# arg-1 – Argininosuccinate synthase, Neurospora crassa

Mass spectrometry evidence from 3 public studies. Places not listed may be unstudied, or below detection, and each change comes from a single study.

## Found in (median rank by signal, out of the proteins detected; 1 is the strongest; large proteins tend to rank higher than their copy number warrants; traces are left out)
* mycelium — rank 130 of 3600 (1 study)
* cultured cells — rank 180 of 3200 (2 studies, 130 to 230)
* conidia — rank 300 of 3600 (1 study)